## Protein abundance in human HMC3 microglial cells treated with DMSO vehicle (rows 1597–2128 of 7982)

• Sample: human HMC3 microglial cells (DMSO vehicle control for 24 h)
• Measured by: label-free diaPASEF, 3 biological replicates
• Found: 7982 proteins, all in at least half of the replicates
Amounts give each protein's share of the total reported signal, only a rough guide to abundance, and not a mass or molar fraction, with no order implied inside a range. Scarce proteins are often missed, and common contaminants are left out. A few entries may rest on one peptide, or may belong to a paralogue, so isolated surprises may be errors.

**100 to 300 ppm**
• AAAS
• AARS2
• ABCC1
• ABCF2
• ABHD12
• ACOT9
• ACTR1B/ACTR1A
• ACTR2
• ADD1
• ADPGK
• AK1
• ALKBH5
• ANXA4
• AP1B1
• ATAD2
• ATP6AP2
• ATP6V0D1
• AUP1
• BAG5
• BAG6
• BAIAP2
• BRD2
• BRD4/BRD3
• BRPF3
• BZW2
• CAVIN3
• CBR3/CBR1
• CCDC86
• CCN2
• CCNK
• CCT7
• CD63
• CDKAL1
• CDV3
• CEBPZ
• CENPV
• CHMP1A
• CHRAC1
• CKMT1A
• CLNS1A
• CLPP
• CLPTM1L
• COL5A1
• COPS8
• CPNE3/CPNE2/CPNE7
• CPSF1
• CRAT
• CRKL
• CRNKL1
• CRTAP
• CSDE1
• CUSTOS
• CYB5A
• CYRIB
• DAB2
• DAP3
• DDAH1
• DDX46
• DHFR
• DHX30
• DNAJB1
• DNAJC7
• DPY30
• DR1
• DTYMK
• DUSP3
• DYSF/MYOF
• ECI2
• EEA1
• EEF1E1
• EGFR
• EHD4
• EIF2A
• EIF3B
• EIF3H
• EIF3I
• EIF4B
• EMC4
• EMC9
• ENPP4
• EPS8L2
• EXOSC9
• F11R
• FASN
• FERMT2
• FKBP4
• FKBP9
• FLII
• FOXK2
• FXR2
• G6PD
• GADD45GIP1
• GAS2L3
• GLB1
• GLIPR2
• GNAQ
• GOLM1
• GRWD1
• GSTK1
• GTF2F1
• HADH
• HAX1
• HEATR1
• HK2
• HMG20A
• HYPK
• IARS1
• IARS2
• ITCH
• JPT2
• KCT2
• KHDRBS3/KHDRBS1
• KLC1
• KRI1
• LAS1L
• LNPEP
• LRRC40
• LSM2
• LSM6
• LTV1
• LUC7L2
• MACF1
• MAP1B
• MAPK1
• MCU
• MEST
• MGME1
• MIA3
• MMUT
• MOV10
• MPHOSPH6
• MRC2
• MRPL1
• MRPL11
• MRPL14
• MRPL18
• MRPL49
• MRPL54
• MRPS18A
• MRPS2
• MRPS25
• MRPS26
• MRPS6
• MRPS9
• MRRF
• MYDGF
• NAPG
• NCBP1
• NCOR1
• NDUFAF1
• NDUFB5
• NFS1
• NFU1
• NFYC
• NLE1
• NOC3L
• NSFL1C
• NUP188
• NUP85
• NUSAP1
• NUTF2
• OXSR1
• PBXIP1
• PCK2
• PCNP
• PCYT2
• PDAP1
• PDHX
• PDLIM4
• PET100
• PEX5
• PFAS
• PFKM/PFKL/PFKP
• PFN2
• PHF14
• PHYHIP
• PIGT
• PIPSL/PSMD4
• PNPLA6
• POGLUT3
• POGZ
• POLR2C
• PPP1R10
• PRDM10
• PRKRA
• PRPH
• PSMA3
• PSMA5
• PSMA7
• PSMB6
• PSPH
• PURA
• PVR
• PXDN
• RAB1C/RAB1B
• RAB30
• RAB6D/RAB6C
• RAP2B
• RAVER1
• RBM42
• RCL1
• RDH11
• RER1
• RGPD4
• RHOB
• RING1/RNF2
• ROMO1
• RPA1
• RPL32
• RPLP1
• RPS26
• RRP12
• RRP1B
• RRP7A
• RSF1
• SAP30
• SCAMP3
• SCOC
• SDF2L1
• SDHA
• SEC13
• SEC31A
• SEC61A1
• SELENOF
• SEPTIN11
• SERPINB6
• SFSWAP
• SKP1
• SLC25A10
• SLC25A11
• SLC27A4
• SMC4
• SMS
• SNAP29
• SQOR
• SRP54
• SRP72
• STARD9
• STIM1
• STX5
• SUPV3L1
• SYNE2
• TBL1XR1
• TIMM9
• TIMP2
• TJP2
• TM9SF2
• TMEM192
• TNC
• TNKS1BP1
• TNPO2/TNPO1
• TOLLIP
• TOMM20
• TSFM
• UBE2V2
• UBL3
• UBL5
• UBXN6
• URB1
• USP39
• UTP15
• UTP4
• VAMP2/VAMP3
• VASP
• VLDLR
• VPS45
• VPS4B/FIGNL1/VPS4A
• VTI1B
• WDR36
• XRCC1
• YIPF5
• YTHDF3/YTHDF1/YTHDF2
• YY2/YY1
• ZFR
• ZFYVE27
• ZMPSTE24
• ZNF638

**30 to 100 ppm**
• ABRACL
• ACAA2
• ACTG2
• ADH5
• AFAP1/AFAP1L1
• AHCTF1
• AHSA1
• AK3
• ALDH2/ALDH1B1/ALDH1A3
• AP1M1
• ARID1A
• ATL2
• ATP2B4
• ATP5F1E/ATP5F1EP2
• ATP6AP1
• ATP6V0A1
• ATP6V1A
• AURKA
• BCAP29
• BCL2L1
• BCL7B
• BNIP1
• BRD3
• BZW1
• CACYBP
• CADM1
• CARS1
• CCDC51
• CD2BP2
• CDC42EP1
• CDC73
• CDK5RAP3
• CEMIP2
• CENPVL1/CENPVL3/CENPVL2
• CEP63
• CKB
• CKS2
• CLDND1
• CNIH4
• CNOT7
• CNPY3
• COL5A2
• COPB1
• COX7A2L
• CPSF2
• CREB1/ATF1
• CRIP2
• CRYZ
• CSNK1A1
• CSRP2
• DCTN1
• DDX52
• DECR1
• DFFA
• DHCR7
• DHX37
• DNAJA2
• DNAJB12
• DNAJC11
• DRG1
• DTD1
• EDIL3
• EFHD2/EFHD1
• EIF3D
• EIF5B
• EMC8
• EXOSC10
• EXOSC7
• EXOSC8
• F8
• FABP5
• FAF1
• FAM120A
• FDFT1
• FOSL1
• FOSL2
• GALK1
• GALNT1
• GATAD2A
• GATAD2B
• GBA1
• GCN1
• GDI1
• GFPT1
• GGCX
• GIGYF2
• GNAI1
• GNL2
• GPAA1
• GPR176
• GPRIN1
• GPX1
• HAGH
• HEATR3
• HEBP1
• HEXA
• HIBCH
• HMGB3
• HSPA4L/HSPA4/HSPH1
• ILK
• ING5
• ISY1
• ITPR3
• KIF2A
• KIF5C/KIF5B/KIF5A
• KIFC1
• LAMTOR2
• LBR
• LCLAT1
• LEMD3
• LEO1
• LMAN2L
• LMCD1
• LRWD1
• LUZP1
• MAGT1
• MAP7D1
• MAT2A
• MBD3
• MCCC2
• MEAF6
• MEAK7
• MED10
• MFSD10
• MGAT1
• MLF2
• MRE11
• MRM3
• MRPL13
• MRPL22
• MRPL30
• MRPL40
• MRPL51
• MRPS18B
• MRPS30
• MRPS31
• MSH2
• MTCH1
• MTPN
• MVP
• MYCBP
• NDUFB7
• NDUFC2
• NDUFS6
• NDUFS7
• NEDD4L
• NEFH/INA
• NGDN
• NIBAN2
• NOL9
• NOP14
• NOP53
• NPC2
• NSMCE4A
• NUP160
• NXF1
• NXT2/NXT1
• OGDH
• PABPC4
• PALLD
• PARN
• PAX8
• PCYOX1
• PDCD4
• PDGFRB
• PDK1
• PFDN1
• PFDN5
• PGD
• PLRG1
• POGLUT1
• POLR2E
• POLR2I
• PPIE
• PRR3
• PRRC1
• PRRC2A
• PSMA6
• PSMC5
• PSMD1
• PSMD9
• PTCD3
• PWP1
• PYGL
• PYM1
• RAB11FIP1/RAB11FIP2
• RAB32
• RAB3A
• RBMS1/RBMS3
• RBMS2
• RBPMS
• RBX1
• RHOT1
• RIC8A
• RMDN1
• RPL36AL
• RPL37A
• RPP25L
• RRP36
• RRP8
• SBF2
• SCAMP4
• SDF2
• SEC63
• SEL1L
• SH3GL1
• SIPA1
• SLC12A9
• SLC16A1
• SLC25A4
• SLC44A1
• SMC2
• SNRPB2
• SNX6
• SORT1
• SRPK2/SRPK1
• SRRM1
• STX4
• STX6
• STX8
• SUMO2
• SUPT4H1
• SUPT6H
• SURF4
• SYMPK
• SYNM
• SYNPO
• TBCA
• TBCB
• TEX264
• THOC3
• TK1
• TMEM165
• TOR1AIP2
• TSPAN6
• TTC1
• TUBB4B/TUBB2A/TUBB2B
• UAP1/UAP1L1
• UBAP2
• UBE2C
• UBE2D3/UBE2D2
• UBXN1
• UFSP2
• UNC45A
• UTP20
• UTP6
• UTRN
• VBP1
• VRK1
• WDR74
• WDR75
• WFS1
• YIPF4
• ZDHHC7
• ZFPL1